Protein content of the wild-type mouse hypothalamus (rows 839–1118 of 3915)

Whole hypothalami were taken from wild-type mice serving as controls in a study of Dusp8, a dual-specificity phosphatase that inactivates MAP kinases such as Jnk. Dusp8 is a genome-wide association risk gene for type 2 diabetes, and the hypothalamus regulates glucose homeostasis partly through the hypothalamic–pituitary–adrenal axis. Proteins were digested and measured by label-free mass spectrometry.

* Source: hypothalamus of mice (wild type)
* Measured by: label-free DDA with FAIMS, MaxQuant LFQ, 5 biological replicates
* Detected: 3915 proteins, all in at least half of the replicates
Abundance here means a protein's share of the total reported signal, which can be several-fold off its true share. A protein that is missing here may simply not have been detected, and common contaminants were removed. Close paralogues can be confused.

| rank | symbol | protein name | share (ppm) | detected in |
| --- | --- | --- | --- | --- |
| 839 | Acot9/Acot10 | Acyl-coenzyme A thioesterase 9, mitochondrial | 130 | 5/5 |
| 840 | Dst | Dystonin | 130 | 5/5 |
| 841 | Pdcd5 | Programmed cell death protein 5 | 130 | 5/5 |
| 842 | Itpa | Inosine triphosphate pyrophosphatase | 130 | 4/5 |
| 843 | H1-0 | Histone H1.0 | 120 | 5/5 |
| 844 | Ctsd | Cathepsin D | 120 | 5/5 |
| 845 | Tom1l2 | TOM1-like protein 2 | 120 | 5/5 |
| 846 | Rpl13 | Large ribosomal subunit protein eL13 | 120 | 5/5 |
| 847 | Apoa2 | Apolipoprotein A-II | 120 | 5/5 |
| 848 | Bdh1 | D-beta-hydroxybutyrate dehydrogenase, mitochondrial | 120 | 5/5 |
| 849 | Tmx2 | Thioredoxin-related transmembrane protein 2 | 120 | 5/5 |
| 850 | Septin9 | Septin-9 | 120 | 5/5 |
| 851 | Nbea | Neurobeachin | 120 | 5/5 |
| 852 | App | Amyloid-beta precursor protein | 120 | 5/5 |
| 853 | Rps3a | Small ribosomal subunit protein eS1 | 120 | 5/5 |
| 854 | Ckap5 | Cytoskeleton-associated protein 5 | 120 | 5/5 |
| 855 | Serpinb1a | Leukocyte elastase inhibitor A | 120 | 5/5 |
| 856 | Afg3l2 | Mitochondrial inner membrane m-AAA protease component AFG3L2 | 120 | 5/5 |
| 857 | Arfgap1 | ADP-ribosylation factor GTPase-activating protein 1 | 120 | 5/5 |
| 858 | Gng4 | Guanine nucleotide-binding protein G(I)/G(S)/G(O) subunit gamma-4 | 120 | 5/5 |
| 859 | Nebl | LIM zinc-binding domain-containing Nebulette | 120 | 5/5 |
| 860 | Nrxn1 | Neurexin-1 | 120 | 5/5 |
| 861 | Ndufa7 | NADH dehydrogenase [ubiquinone] 1 alpha subcomplex subunit 7 | 120 | 5/5 |
| 862 | Bag6 | Large proline-rich protein BAG6 | 120 | 5/5 |
| 863 | Klc1 | Kinesin light chain 1 | 120 | 5/5 |
| 864 | Ndufa11 | NADH dehydrogenase [ubiquinone] 1 alpha subcomplex subunit 11 | 120 | 5/5 |
| 865 | Snx27 | Sorting nexin-27 | 120 | 5/5 |
| 866 | Slc25a18 | Mitochondrial glutamate carrier 2 | 120 | 5/5 |
| 867 | Hras | GTPase HRas | 120 | 5/5 |
| 868 | Csnk2b | Casein kinase II subunit beta | 120 | 5/5 |
| 869 | Psmd7 | 26S proteasome non-ATPase regulatory subunit 7 | 120 | 5/5 |
| 870 | Nutf2 | Nuclear transport factor 2 | 120 | 5/5 |
| 871 | Myo1d | Unconventional myosin-Id | 120 | 5/5 |
| 872 | Rps18 | Small ribosomal subunit protein uS13 | 120 | 5/5 |
| 873 | Dync1li2 | Cytoplasmic dynein 1 light intermediate chain 2 | 120 | 5/5 |
| 874 | Psmc4 | 26S proteasome regulatory subunit 6B | 120 | 5/5 |
| 875 | Gk | Glycerol kinase | 120 | 5/5 |
| 876 | Phyhip | Phytanoyl-CoA hydroxylase-interacting protein | 120 | 5/5 |
| 877 | Hpcal4 | Hippocalcin-like protein 4 | 120 | 5/5 |
| 878 | Cplx1 | Complexin-1 | 120 | 5/5 |
| 879 | Ndufb8 | NADH dehydrogenase [ubiquinone] 1 beta subcomplex subunit 8, mitochondrial | 120 | 5/5 |
| 880 | Tnpo3 | Transportin-3 | 120 | 5/5 |
| 881 | Rbmxl1 | RNA binding motif protein, X-linked-like-1 | 120 | 5/5 |
| 882 | Strn3 | Striatin-3 | 120 | 5/5 |
| 883 | Slc12a2 | Solute carrier family 12 member 2 | 120 | 5/5 |
| 884 | Lgalsl | Galectin-related protein | 120 | 5/5 |
| 885 | Ipo7 | Importin-7 | 120 | 5/5 |
| 886 | Gars1 | Glycine--tRNA ligase | 120 | 5/5 |
| 887 | Cit | Citron Rho-interacting kinase | 120 | 5/5 |
| 888 | Vars1 | Valine--tRNA ligase | 120 | 5/5 |
| 889 | Ubr4 | E3 ubiquitin-protein ligase UBR4 | 120 | 5/5 |
| 890 | Kiaa0513 | Uncharacterized protein KIAA0513 | 120 | 5/5 |
| 891 | Rps9 | Small ribosomal subunit protein uS4 | 120 | 5/5 |
| 892 | Hibch | 3-hydroxyisobutyryl-CoA hydrolase, mitochondrial | 120 | 5/5 |
| 893 | Lamb2 | Laminin subunit beta-2 | 120 | 5/5 |
| 894 | Myl12b | Myosin regulatory light chain 12B | 120 | 5/5 |
| 895 | Rpl15 | Large ribosomal subunit protein eL15 | 120 | 5/5 |
| 896 | Thop1 | Thimet oligopeptidase | 120 | 5/5 |
| 897 | Sult4a1 | Sulfotransferase 4A1 | 120 | 5/5 |
| 898 | Eea1 | Early endosome antigen 1 | 120 | 5/5 |
| 899 | Gmps | GMP synthase [glutamine-hydrolyzing] | 110 | 5/5 |
| 900 | Vps29 | Vacuolar protein sorting-associated protein 29 | 110 | 5/5 |
| 901 | Cul3 | Cullin-3 | 110 | 5/5 |
| 902 | Map1s | Microtubule-associated protein 1S | 110 | 5/5 |
| 903 | Uso1 | General vesicular transport factor p115 | 110 | 5/5 |
| 904 | Ap2s1 | AP-2 complex subunit sigma | 110 | 5/5 |
| 905 | Gripap1 | GRIP1-associated protein 1 | 110 | 5/5 |
| 906 | Rps8 | Small ribosomal subunit protein eS8 | 110 | 5/5 |
| 907 | Acat2 | Acetyl-CoA acetyltransferase, cytosolic | 110 | 5/5 |
| 908 | Me1 | NADP-dependent malic enzyme | 110 | 5/5 |
| 909 | Cap2 | Adenylyl cyclase-associated protein 2 | 110 | 5/5 |
| 910 | Chchd3 | MICOS complex subunit Mic19 | 110 | 5/5 |
| 911 | Bpnt1 | 3'(2'),5'-bisphosphate nucleotidase 1 | 110 | 5/5 |
| 912 | Chl1 | Neural cell adhesion molecule L1-like protein | 110 | 5/5 |
| 913 | Ube2v2 | Ubiquitin-conjugating enzyme E2 variant 2 | 110 | 5/5 |
| 914 | Cd47 | Leukocyte surface antigen CD47 | 110 | 5/5 |
| 915 | Arpc3 | Actin-related protein 2/3 complex subunit 3 | 110 | 5/5 |
| 916 | Tpd52l2 | Tumor protein D54 | 110 | 5/5 |
| 917 | Ppp2r5d | Serine/threonine-protein phosphatase 2A 56 kDa regulatory subunit | 110 | 5/5 |
| 918 | Prxl2a | Peroxiredoxin-like 2A | 110 | 5/5 |
| 919 | Cryz | Quinone oxidoreductase | 110 | 5/5 |
| 920 | Gria2 | Glutamate receptor 2 | 110 | 5/5 |
| 921 | Oxr1 | Oxidation resistance protein 1 | 110 | 5/5 |
| 922 | Rpl17 | Large ribosomal subunit protein uL22 | 110 | 5/5 |
| 923 | Rala | Ras-related protein Ral-A | 110 | 5/5 |
| 924 | Esd | S-formylglutathione hydrolase | 110 | 5/5 |
| 925 | Rad23b | UV excision repair protein RAD23 homolog B | 110 | 5/5 |
| 926 | Ilf3 | Interleukin enhancer-binding factor 3 | 110 | 5/5 |
| 927 | Prrt2 | Proline-rich transmembrane protein 2 | 110 | 5/5 |
| 928 | Scn2a | Sodium channel protein type 2 subunit alpha | 110 | 5/5 |
| 929 | Adsl | Adenylosuccinate lyase | 110 | 5/5 |
| 930 | Pycr3 | Pyrroline-5-carboxylate reductase 3 | 110 | 5/5 |
| 931 | Cygb | Cytoglobin | 110 | 5/5 |
| 932 | Blvrb | Flavin reductase (NADPH) | 110 | 5/5 |
| 933 | Strap | Serine-threonine kinase receptor-associated protein | 110 | 5/5 |
| 934 | Atp2b1 | Plasma membrane calcium-transporting ATPase 1 | 110 | 5/5 |
| 935 | Ethe1 | Persulfide dioxygenase ETHE1, mitochondrial | 110 | 5/5 |
| 936 | RTRAF | RNA transcription, translation and transport factor protein | 110 | 5/5 |
| 937 | Prps1 | Ribose-phosphate pyrophosphokinase 1 | 110 | 5/5 |
| 938 | Plxna1 | Plexin-A1 | 110 | 5/5 |
| 939 | Ganab | Neutral alpha-glucosidase AB | 110 | 5/5 |
| 940 | Madd | MAP kinase-activating death domain protein | 110 | 5/5 |
| 941 | Prpsap2 | Phosphoribosyl pyrophosphate synthase-associated protein 2 | 110 | 5/5 |
| 942 | Etfdh | Electron transfer flavoprotein-ubiquinone oxidoreductase, mitochondrial | 110 | 5/5 |
| 943 | Apoo | MICOS complex subunit Mic26 | 110 | 5/5 |
| 944 | Rab3gap1 | Rab3 GTPase-activating protein catalytic subunit | 110 | 5/5 |
| 945 | Zc3hav1l | Zinc finger CCCH-type antiviral protein 1-like | 110 | 4/5 |
| 946 | Ogt | UDP-N-acetylglucosamine--peptide N-acetylglucosaminyltransferase 110 kDa subunit | 110 | 5/5 |
| 947 | Apoa4 | Apolipoprotein A-IV | 110 | 5/5 |
| 948 | Gpr37l1 | G-protein coupled receptor 37-like 1 | 110 | 5/5 |
| 949 | Mthfd1l | Monofunctional C1-tetrahydrofolate synthase, mitochondrial | 110 | 5/5 |
| 950 | Gng3 | Guanine nucleotide-binding protein G(I)/G(S)/G(O) subunit gamma-3 | 110 | 5/5 |
| 951 | Ddx3x/D1Pas1 | ATP-dependent RNA helicase DDX3X | 110 | 5/5 |
| 952 | Glg1 | Golgi apparatus protein 1 | 110 | 5/5 |
| 953 | Cacna2d2 | Voltage-dependent calcium channel subunit alpha-2/delta-2 | 110 | 5/5 |
| 954 | Bcas1 | Breast carcinoma-amplified sequence 1 homolog | 110 | 5/5 |
| 955 | Pdia4 | Protein disulfide-isomerase A4 | 110 | 5/5 |
| 956 | Erlin2 | Erlin-2 | 110 | 5/5 |
| 957 | Rplp0 | Large ribosomal subunit protein uL10 | 110 | 5/5 |
| 958 | Hdgfl3 | Hepatoma-derived growth factor-related protein 3 | 110 | 5/5 |
| 959 | Tomm20 | Mitochondrial import receptor subunit TOM20 homolog | 100 | 4/5 |
| 960 | Pfas | Phosphoribosylformylglycinamidine synthase | 100 | 5/5 |
| 961 | Eprs1 | Bifunctional glutamate/proline--tRNA ligase | 100 | 5/5 |
| 962 | Ube2o | (E3-independent) E2 ubiquitin-conjugating enzyme UBE2O | 100 | 5/5 |
| 963 | Rnh1 | Ribonuclease inhibitor | 100 | 5/5 |
| 964 | Ugp2 | UTP--glucose-1-phosphate uridylyltransferase | 100 | 5/5 |
| 965 | Rpl26 | Large ribosomal subunit protein uL24 | 100 | 5/5 |
| 966 | Pgls | 6-phosphogluconolactonase | 100 | 5/5 |
| 967 | Tfg | TFG protein | 100 | 5/5 |
| 968 | Adk | Adenosine kinase | 100 | 5/5 |
| 969 | Snd1 | Staphylococcal nuclease domain-containing protein 1 | 100 | 5/5 |
| 970 | Myo18a | Unconventional myosin-XVIIIa | 100 | 5/5 |
| 971 | Snu13 | NHP2-like protein 1 | 100 | 5/5 |
| 972 | Armc6 | Armadillo repeat-containing protein 6 | 100 | 5/5 |
| 973 | Tceal3 | Transcription elongation factor A protein-like 3 | 100 | 5/5 |
| 974 | Ddx17 | Probable ATP-dependent RNA helicase DDX17 | 100 | 5/5 |
| 975 | Txnrd1 | Thioredoxin reductase 1, cytoplasmic | 100 | 5/5 |
| 976 | Dynll1 | Dynein light chain 1, cytoplasmic | 100 | 5/5 |
| 977 | Hnrnpc | Heterogeneous nuclear ribonucleoproteins C1/C2 | 100 | 5/5 |
| 978 | Ampd2 | AMP deaminase 2 | 100 | 5/5 |
| 979 | Get3 | ATPase GET3 | 100 | 5/5 |
| 980 | Nono | Non-POU domain-containing octamer-binding protein | 100 | 5/5 |
| 981 | Agl | Glycogen debranching enzyme | 100 | 5/5 |
| 982 | Abi1 | Abl interactor 1 | 100 | 5/5 |
| 983 | Rasal1 | RasGAP-activating-like protein 1 | 100 | 5/5 |
| 984 | Scrn3 | Secernin-3 | 100 | 5/5 |
| 985 | Atox1 | Copper transport protein ATOX1 | 100 | 5/5 |
| 986 | Abhd12 | Lysophosphatidylserine lipase ABHD12 | 100 | 5/5 |
| 987 | Psma3 | Proteasome subunit alpha type-3 | 100 | 5/5 |
| 988 | Gng12 | Guanine nucleotide-binding protein G(I)/G(S)/G(O) subunit gamma-12 | 100 | 5/5 |
| 989 | Ptrh2 | Peptidyl-tRNA hydrolase 2, mitochondrial | 99 | 5/5 |
| 990 | Hdhd3 | Haloacid dehalogenase-like hydrolase domain-containing protein 3 | 99 | 5/5 |
| 991 | Psmc6 | 26S proteasome regulatory subunit 10B | 99 | 5/5 |
| 992 | Blmh | Bleomycin hydrolase | 99 | 5/5 |
| 993 | Ppa1 | Inorganic pyrophosphatase | 99 | 5/5 |
| 994 | Srsf7 | Serine/arginine-rich splicing factor 7 | 99 | 5/5 |
| 995 | Endod1 | Endonuclease domain-containing 1 protein | 98 | 5/5 |
| 996 | Picalm | Phosphatidylinositol-binding clathrin assembly protein | 98 | 5/5 |
| 997 | Dpp10 | Inactive dipeptidyl peptidase 10 | 98 | 5/5 |
| 998 | Gltp | Glycolipid transfer protein | 98 | 5/5 |
| 999 | Naxd | ATP-dependent (S)-NAD(P)H-hydrate dehydratase | 98 | 5/5 |
| 1000 | Sar1a | Small COPII coat GTPase SAR1A | 97 | 5/5 |
| 1001 | Gnai1 | Guanine nucleotide-binding protein G(i) subunit alpha-1 | 97 | 5/5 |
| 1002 | Psmb2 | Proteasome subunit beta type-2 | 97 | 5/5 |
| 1003 | Eloc | Elongin-C | 97 | 5/5 |
| 1004 | Rps28 | Small ribosomal subunit protein eS28 | 97 | 5/5 |
| 1005 | Psmc3 | 26S proteasome regulatory subunit 6A | 97 | 5/5 |
| 1006 | Adissp | Adipose-secreted signaling protein | 97 | 5/5 |
| 1007 | Ppp3cb | Serine/threonine-protein phosphatase 2B catalytic subunit beta isoform | 97 | 5/5 |
| 1008 | Eif4g1 | Eukaryotic translation initiation factor 4 gamma 1 | 97 | 5/5 |
| 1009 | Tln1 | Talin-1 | 97 | 5/5 |
| 1010 | Myo6 | Unconventional myosin-VI | 97 | 5/5 |
| 1011 | Sumo2 | Small ubiquitin-related modifier 2 | 96 | 5/5 |
| 1012 | Acad9 | Complex I assembly factor ACAD9, mitochondrial | 96 | 5/5 |
| 1013 | Sgsm1 | Small G protein signaling modulator 1 | 96 | 5/5 |
| 1014 | Gstz1 | Maleylacetoacetate isomerase | 96 | 5/5 |
| 1015 | Git1 | ARF GTPase-activating protein GIT1 | 96 | 5/5 |
| 1016 | Inpp1 | Inositol polyphosphate 1-phosphatase | 96 | 5/5 |
| 1017 | Psme1 | Proteasome activator complex subunit 1 | 96 | 5/5 |
| 1018 | Rap1gap | Rap1 GTPase-activating protein 1 | 95 | 5/5 |
| 1019 | Rpl22 | Large ribosomal subunit protein eL22 | 95 | 4/5 |
| 1020 | Aldh9a1 | 4-trimethylaminobutyraldehyde dehydrogenase | 95 | 5/5 |
| 1021 | Farp1 | FERM, ARHGEF and pleckstrin domain-containing protein 1 | 95 | 5/5 |
| 1022 | Scp2 | Sterol carrier protein 2 | 95 | 5/5 |
| 1023 | Nucb1 | Nucleobindin-1 | 95 | 5/5 |
| 1024 | Gsn | Gelsolin | 95 | 5/5 |
| 1025 | Sec22b | Vesicle-trafficking protein SEC22b | 94 | 5/5 |
| 1026 | Timm10 | Mitochondrial import inner membrane translocase subunit Tim10 | 94 | 5/5 |
| 1027 | Csnk2a1 | Casein kinase II subunit alpha | 94 | 5/5 |
| 1028 | Serpina3k | Serine protease inhibitor A3K | 94 | 5/5 |
| 1029 | Ranbp1 | Ran-specific GTPase-activating protein | 94 | 5/5 |
| 1030 | Sez6l2 | Seizure 6-like protein 2 | 94 | 5/5 |
| 1031 | Cntn2 | Contactin-2 | 94 | 5/5 |
| 1032 | Eif3e | Eukaryotic translation initiation factor 3 subunit E | 94 | 5/5 |
| 1033 | Rtcb | RNA-splicing ligase RtcB homolog | 93 | 5/5 |
| 1034 | Strn | Striatin | 93 | 5/5 |
| 1035 | Farsa | Phenylalanine--tRNA ligase alpha subunit | 93 | 5/5 |
| 1036 | Traf3 | TNF receptor-associated factor 3 | 93 | 5/5 |
| 1037 | Myef2 | Myelin expression factor 2 | 93 | 5/5 |
| 1038 | Anxa7 | Annexin A7 | 93 | 5/5 |
| 1039 | Cntfr | Ciliary neurotrophic factor receptor subunit alpha | 93 | 5/5 |
| 1040 | Pa2g4 | Proliferation-associated protein 2G4 | 93 | 5/5 |
| 1041 | Pck2 | Phosphoenolpyruvate carboxykinase [GTP], mitochondrial | 93 | 5/5 |
| 1042 | Rnpep | Aminopeptidase B | 92 | 5/5 |
| 1043 | Gpd1 | Glycerol-3-phosphate dehydrogenase [NAD(+)], cytoplasmic | 92 | 5/5 |
| 1044 | Sacm1l | Phosphatidylinositol-3-phosphatase SAC1 | 92 | 5/5 |
| 1045 | Arf5 | ADP-ribosylation factor 5 | 92 | 5/5 |
| 1046 | Hpx | Hemopexin | 92 | 5/5 |
| 1047 | Ap1g1 | AP-1 complex subunit gamma-1 | 92 | 5/5 |
| 1048 | Atp6v1f | V-type proton ATPase subunit F | 92 | 5/5 |
| 1049 | Tprg1l | Tumor protein p63-regulated gene 1-like protein | 91 | 5/5 |
| 1050 | Arf4 | ADP-ribosylation factor 4 | 91 | 5/5 |
| 1051 | Cul1 | Cullin-1 | 91 | 5/5 |
| 1052 | Ndufs7 | NADH dehydrogenase [ubiquinone] iron-sulfur protein 7, mitochondrial | 91 | 5/5 |
| 1053 | Gclc | Glutamate--cysteine ligase catalytic subunit | 91 | 5/5 |
| 1054 | Prkcb | Protein kinase C beta type | 91 | 5/5 |
| 1055 | Map2k4 | Dual specificity mitogen-activated protein kinase kinase 4 | 91 | 5/5 |
| 1056 | Cmpk2 | UMP-CMP kinase 2, mitochondrial | 90 | 5/5 |
| 1057 | Atcay | Caytaxin | 90 | 5/5 |
| 1058 | Syngap1 | Ras/Rap GTPase-activating protein SynGAP | 90 | 5/5 |
| 1059 | G6pdx | Glucose-6-phosphate 1-dehydrogenase X | 90 | 5/5 |
| 1060 | Cst3 | Cystatin-C | 90 | 5/5 |
| 1061 | Huwe1 | E3 ubiquitin-protein ligase HUWE1 | 90 | 5/5 |
| 1062 | Btbd17 | BTB/POZ domain-containing protein 17 | 89 | 4/5 |
| 1063 | Kif5b | Kinesin-1 heavy chain | 89 | 5/5 |
| 1064 | Psma1 | Proteasome subunit alpha type-1 | 89 | 5/5 |
| 1065 | Cul4b | Cullin-4B | 89 | 5/5 |
| 1066 | Prnp | Major prion protein | 89 | 5/5 |
| 1067 | Arhgap35 | Rho GTPase-activating protein 35 | 89 | 5/5 |
| 1068 | Hspa1a/Hspa1b | Heat shock 70 kDa protein 1A | 89 | 5/5 |
| 1069 | Mtch1 | Mitochondrial carrier homolog 1 | 89 | 5/5 |
| 1070 | Tollip | Toll-interacting protein | 89 | 5/5 |
| 1071 | Ube2d3/Ube2d2 | Ubiquitin-conjugating enzyme E2 D3 | 89 | 5/5 |
| 1072 | Nherf1 | Na(+)/H(+) exchange regulatory cofactor NHE-RF1 | 89 | 5/5 |
| 1073 | Hnrnpa0 | Heterogeneous nuclear ribonucleoprotein A0 | 88 | 5/5 |
| 1074 | Atp5me | ATP synthase F(0) complex subunit e, mitochondrial | 88 | 5/5 |
| 1075 | Xpo7 | Exportin-7 | 88 | 5/5 |
| 1076 | Ank1 | Ankyrin-1 | 88 | 5/5 |
| 1077 | Ppp1r9b | Neurabin-2 | 87 | 5/5 |
| 1078 | Ndufs8 | NADH dehydrogenase [ubiquinone] iron-sulfur protein 8, mitochondrial | 87 | 5/5 |
| 1079 | Syne1 | Nesprin-1 | 87 | 5/5 |
| 1080 | Timm44 | Mitochondrial import inner membrane translocase subunit TIM44 | 87 | 5/5 |
| 1081 | Psma2 | Proteasome subunit alpha type-2 | 86 | 5/5 |
| 1082 | Ubqln1 | Ubiquilin-1 | 86 | 5/5 |
| 1083 | Gnb5 | Guanine nucleotide-binding protein subunit beta-5 | 86 | 5/5 |
| 1084 | Sik3 | Serine/threonine-protein kinase SIK3 | 86 | 5/5 |
| 1085 | Rpl9 | Large ribosomal subunit protein uL6 | 86 | 5/5 |
| 1086 | Psmc5 | 26S proteasome regulatory subunit 8 | 86 | 5/5 |
| 1087 | Ube2m | NEDD8-conjugating enzyme Ubc12 | 86 | 5/5 |
| 1088 | Rhot1 | Mitochondrial Rho GTPase 1 | 86 | 5/5 |
| 1089 | Copa | Coatomer subunit alpha | 86 | 5/5 |
| 1090 | Dlg2 | Disks large homolog 2 | 86 | 5/5 |
| 1091 | Cops3 | COP9 signalosome complex subunit 3 | 86 | 5/5 |
| 1092 | Hapln2 | Hyaluronan and proteoglycan link protein 2 | 86 | 5/5 |
| 1093 | Tardbp | TAR DNA-binding protein 43 | 86 | 5/5 |
| 1094 | Cat | Catalase | 85 | 5/5 |
| 1095 | Relch | RAB11-binding protein RELCH | 85 | 5/5 |
| 1096 | Ppm1a | Protein phosphatase 1A | 85 | 5/5 |
| 1097 | Gsto1 | Glutathione S-transferase omega-1 | 85 | 5/5 |
| 1098 | Aldh4a1 | Delta-1-pyrroline-5-carboxylate dehydrogenase, mitochondrial | 85 | 5/5 |
| 1099 | Psmd3 | 26S proteasome non-ATPase regulatory subunit 3 | 85 | 5/5 |
| 1100 | Vps45 | Vacuolar protein sorting-associated protein 45 | 85 | 5/5 |
| 1101 | Rpl14 | Large ribosomal subunit protein eL14 | 85 | 5/5 |
| 1102 | Mat2a | S-adenosylmethionine synthase isoform type-2 | 85 | 5/5 |
| 1103 | Chmp4b | Charged multivesicular body protein 4b | 85 | 5/5 |
| 1104 | Rps13 | Small ribosomal subunit protein uS15 | 85 | 5/5 |
| 1105 | Rab9b | Ras-related protein Rab-9B | 85 | 5/5 |
| 1106 | Pvalb | Parvalbumin alpha | 85 | 5/5 |
| 1107 | Ndufb6 | NADH dehydrogenase [ubiquinone] 1 beta subcomplex subunit 6 | 84 | 4/5 |
| 1108 | Bsg | Basigin | 84 | 5/5 |
| 1109 | Tspan2 | Tetraspanin-2 | 84 | 5/5 |
| 1110 | Septin4 | Septin-4 | 84 | 5/5 |
| 1111 | Slc25a1 | Tricarboxylate transport protein, mitochondrial | 84 | 5/5 |
| 1112 | Mtor | Serine/threonine-protein kinase mTOR | 84 | 5/5 |
| 1113 | Dlg3 | Disks large homolog 3 | 84 | 5/5 |
| 1114 | Psmb4 | Proteasome subunit beta type-4 | 84 | 5/5 |
| 1115 | Gps1 | COP9 signalosome complex subunit 1 | 84 | 5/5 |
| 1116 | Prkcsh | Glucosidase 2 subunit beta | 84 | 5/5 |
| 1117 | Acot11 | Acyl-coenzyme A thioesterase 11 | 84 | 5/5 |
| 1118 | Cul2 | Cullin-2 | 83 | 5/5 |